SM 36:2;O2

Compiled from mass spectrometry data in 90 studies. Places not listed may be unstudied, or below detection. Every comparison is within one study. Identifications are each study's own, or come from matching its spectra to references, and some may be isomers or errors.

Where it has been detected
blood plasma (Homo sapiens) — 11 studies
liver (Mus musculus) — 6 studies
blood plasma (Mus musculus) — 6 studies
blood serum (Homo sapiens) — 4 studies
blood serum (Mus musculus) — 3 studies
cerebral cortex (Mus musculus) — 3 studies
heart (Mus musculus) — 3 studies
blood plasma (Rattus norvegicus) — 3 studies
liver (Homo sapiens) — 2 studies
left ventricle (Homo sapiens) — 2 studies
MIA PaCa-2 cells (Homo sapiens) — 2 studies
brain (Mus musculus) — 2 studies
basal ganglia (Mus musculus) — 2 studies
cerebellum (Mus musculus) — 2 studies
hippocampus (Mus musculus) — 2 studies
hypothalamus (Mus musculus) — 2 studies
medulla (Mus musculus) — 2 studies
midbrain (Mus musculus) — 2 studies
olfactory bulb (Mus musculus) — 2 studies
pons (Mus musculus) — 2 studies
thalamus (Mus musculus) — 2 studies
follicular fluid (Bos taurus) — 1 study
duodenum (Canis lupus familiaris) — 1 study
ileum (Canis lupus familiaris) — 1 study
colon (Canis lupus familiaris) — 1 study
rectum (Canis lupus familiaris) — 1 study
17CM98 cells (Canis lupus familiaris) — 1 study
Abram cells (Canis lupus familiaris) — 1 study
Angus cells (Canis lupus familiaris) — 1 study
Bliley cells (Canis lupus familiaris) — 1 study
C2 cells (Canis lupus familiaris) — 1 study
CML10C2 cells (Canis lupus familiaris) — 1 study
CML6M cells (Canis lupus familiaris) — 1 study
CMT12 cells (Canis lupus familiaris) — 1 study
CMT27 cells (Canis lupus familiaris) — 1 study
CTAC cells (Canis lupus familiaris) — 1 study
Cindy-HSA cells (Canis lupus familiaris) — 1 study
D17 cells (Canis lupus familiaris) — 1 study
DH82 cells (Canis lupus familiaris) — 1 study
Den-HSA cells (Canis lupus familiaris) — 1 study
Gracie cells (Canis lupus familiaris) — 1 study
HMPOS cells (Canis lupus familiaris) — 1 study
Jones cells (Canis lupus familiaris) — 1 study
Kinsey cells (Canis lupus familiaris) — 1 study
McKinley cells (Canis lupus familiaris) — 1 study
Moresco cells (Canis lupus familiaris) — 1 study
Nike cells (Canis lupus familiaris) — 1 study
OS24 cells (Canis lupus familiaris) — 1 study
OSA8 cells (Canis lupus familiaris) — 1 study
PARKS cells (Canis lupus familiaris) — 1 study
SB cells (Canis lupus familiaris) — 1 study
STSA-1 cells (Canis lupus familiaris) — 1 study
Tyler1 cells (Canis lupus familiaris) — 1 study
Tyler2 cells (Canis lupus familiaris) — 1 study
Yamane cells (Canis lupus familiaris) — 1 study
whole body (Haemonchus contortus) — 1 study
SKOV3IP1 cells (Homo sapiens) — 1 study
urine (Homo sapiens) — 1 study
cerebrospinal fluid (Homo sapiens) — 1 study
K562 cells (Homo sapiens) — 1 study
tongue (Homo sapiens) — 1 study
Th17 cells (Homo sapiens) — 1 study
breast milk (Homo sapiens) — 1 study
subcutaneous adipose tissue (Homo sapiens) — 1 study
visceral adipose tissue (Homo sapiens) — 1 study
jejunum lumen (Homo sapiens) — 1 study
22Rv1 cells (Homo sapiens) — 1 study
BE(2) cells (Homo sapiens) — 1 study
CHLA-122 cells (Homo sapiens) — 1 study
CHLA-15 cells (Homo sapiens) — 1 study
HCT116 cells (Homo sapiens) — 1 study
stool (Homo sapiens) — 1 study
neutrophils (Homo sapiens) — 1 study
A375 cells (Homo sapiens) — 1 study
hippocampus (Homo sapiens) — 1 study
HCT116 spheroids (Homo sapiens) — 1 study
HT-29 spheroids (Homo sapiens) — 1 study
aortic valve (Homo sapiens) — 1 study
PANC-1 cells (Homo sapiens) — 1 study
frontal cortex (Homo sapiens) — 1 study
blood (Homo sapiens) — 1 study
RCC4 cells (Homo sapiens) — 1 study
HT-1080 cells (Homo sapiens) — 1 study
white adipose tissue (Homo sapiens) — 1 study
A549 cells (Homo sapiens) — 1 study
leaf (Lactuca sativa) — 1 study
juvenile whole animal (Metacarcinus magister) — 1 study
whole animal (Metacarcinus magister) — 1 study
brown adipose tissue (Mus musculus) — 1 study
eye (Mus musculus) — 1 study
skeletal muscle (Mus musculus) — 1 study
small intestine (Mus musculus) — 1 study
testis (Mus musculus) — 1 study
white adipose tissue (Mus musculus) — 1 study
proximal small intestine (Mus musculus) — 1 study
distal small intestine (Mus musculus) — 1 study
gastric antrum (Mus musculus) — 1 study
gastric corpus (Mus musculus) — 1 study
blood plasma (Mus musculus with Plasmodium chabaudi) — 1 study
retina (Mus musculus) — 1 study
lung airways (Mus musculus) — 1 study
blood serum (Mus musculus with Toxoplasma gondii) — 1 study
adipose tissue (Mus musculus) — 1 study
inguinal adipose tissue (Mus musculus) — 1 study
perigonadal adipose tissue (Mus musculus) — 1 study
lung (Mus musculus) — 1 study
heart ventricle (Mus musculus) — 1 study
liver tumor (Mus musculus) — 1 study
CD8+ T cells (Mus musculus) — 1 study
mPDAC1 cells (Mus musculus) — 1 study
pancreatic cancer cells (Mus musculus) — 1 study
bone marrow-derived macrophages (Mus musculus) — 1 study
cultured cells (Mycoplasma mycoides) — 1 study
blood serum (Rattus norvegicus) — 1 study
hippocampus (Rattus norvegicus) — 1 study
gastrocnemius muscle (Rattus norvegicus) — 1 study
heart (Rattus norvegicus) — 1 study
kidney (Rattus norvegicus) — 1 study
lung (Rattus norvegicus) — 1 study
liver (Rattus norvegicus) — 1 study
brown adipose tissue (Rattus norvegicus) — 1 study
white adipose tissue (Rattus norvegicus) — 1 study
cultured cells (Trypanosoma brucei brucei) — 1 study

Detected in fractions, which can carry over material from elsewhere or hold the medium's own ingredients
blood plasma, HDL (Homo sapiens) — 1 study
frontal cortex, extracellular vesicles (Homo sapiens) — 1 study
gastric corpus, isolated glands (Mus musculus) — 1 study
endothelial cells, extracellular vesicles (Mus musculus) — 1 study
heart, mitochondria (Mus musculus) — 1 study
skeletal muscle, mitochondria (Mus musculus) — 1 study

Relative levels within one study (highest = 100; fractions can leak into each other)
Mus musculus: basal ganglia 100, hypothalamus 90, thalamus 86, cerebral cortex 84, down to olfactory bulb 21

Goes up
tricuspid aortic valve tissue from female patients with fibro-calcific aortic valve disease | calcific vs mildly diseased section | 1.7x (n=6)
blood plasma of B16F10 melanoma-bearing C57BL/6 mice | SCD inhibitor CAY10566 vs vehicle, both on low oleic acid diet | 3.1x (n=6)
blood plasma of rats fed a high-fat diet vs blood plasma of rats fed a low-fat control diet | high-fat diet vs low-fat control diet, before meal | 1.9x (n=10)
blood plasma of rats fed a high-fat diet vs blood plasma of rats fed a low-fat control diet | high-fat diet vs low-fat control diet, after meal | 1.5x (n=10)
plasma of Ldlr-/- mice fed a 60% high-fat diet for 16 weeks | trans-unsaturated vs cis-unsaturated high-fat diet, no myriocin | 2.8x (n=5)
blood plasma of Ldlr-/- mice fed a high-fat diet | trans fat high-fat diet vs cis fat high-fat diet | 2.2x (n=10)
serum of adult male C57BL/6 mice | high-fat diet vs chow diet, both with plain water | 1.6x (n=11)
cultured bloodstream-form Trypanosoma brucei brucei strain 427 cells | MMV689028 (0.5 µM, 5 h) vs DMSO | 1.7x (n=4)
human HCT 116 colorectal cancer spheroids | cerulenin (IC50, 48 h) vs control | 1.7x (n=5)
heart of 75-day-old mice | high fat diet vs control diet, in CHCHD10 S55L heterozygous mice | 1.7x (n=8)
liver of Ldlr-/- mice fed a high-fat diet | myriocin vs no myriocin, both on cis unsaturated high-fat diet | 1.9x (n=9)
liver of Ldlr-/- mice fed a high-fat diet | myriocin vs no myriocin, both on trans unsaturated high-fat diet | 1.8x (n=9)
liver of Ldlr-/- mice fed a high-fat diet | trans vs cis unsaturated high-fat diet | 3.6x (n=9)
human urine | focal segmental glomerulosclerosis vs healthy | 1.7x (n=9)
human urine | minimal change disease vs healthy | 2.4x (n=10)
urine of adult human donors | diabetic kidney disease vs healthy control | 3.5x (n=15)

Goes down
blood plasma of adult male F344 rats vs blood plasma of adult female F344 rats | male vs female, sedentary controls | 1.7x (n=5)
blood plasma of 26-week-old female mice | alkylglycerol diet vs standard chow, in dilated cardiomyopathy | 1.6x (n=7)
blood plasma of 26-week-old female mice | alkylglycerol diet vs standard chow, in non-transgenic mice | 2.5x (n=11)
bone marrow-derived macrophages from mice | LPS plus IFNγ vs untreated | 2.5x (n=4)
liver of female humanized PPARa mice | PFOA vs vehicle | 3x (n=6)
liver of male humanized PPARa mice | PFOA vs vehicle | 2.3x (n=5)
urine of adult human donors | Alport syndrome vs diabetic kidney disease | 1.5x (n=15)

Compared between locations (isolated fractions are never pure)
Mus musculus | cerebellum vs cerebral cortex, both 16 weeks old | 6.7x lower (n=16)
brain regions of 92-week-old wild-type C57BL/6N mice | cerebellum vs cerebral cortex | 1.7x lower (n=16)
brain regions of 92-week-old wild-type C57BL/6N mice | olfactory bulb vs cerebral cortex | 3.3x lower (n=15)